# Phosphatidate cytidylyltransferase 1 (CDS1) in Arabidopsis thaliana [O04928]

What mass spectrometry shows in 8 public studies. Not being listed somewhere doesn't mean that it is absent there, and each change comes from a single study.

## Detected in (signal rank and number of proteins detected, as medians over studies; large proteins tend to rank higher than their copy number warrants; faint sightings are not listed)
- root: no. 2700 of 7100 (4 studies, 1300 to 4700)
- seedling: no. 3300 of 5000 (1 study)
- seed: no. 5000 of 7800 (1 study)
- whole plant: no. 6500 of 10000 (1 study)

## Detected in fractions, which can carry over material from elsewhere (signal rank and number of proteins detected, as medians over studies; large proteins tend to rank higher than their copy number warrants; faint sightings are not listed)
- seed, polysomes: no. 620 of 5300 (1 study)

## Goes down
- 24 h white light vs 0 h (etiolated) — whole seedlings of Arabidopsis thaliana Col-0 grown 3 days in the dark — 2× (n=3)
- 72 h white light vs 0 h (etiolated) — whole seedlings of Arabidopsis thaliana Col-0 grown 3 days in the dark — 15× (n=3)
- 96 h white light vs 0 h (etiolated) — whole seedlings of Arabidopsis thaliana Col-0 grown 3 days in the dark — 11× (n=3)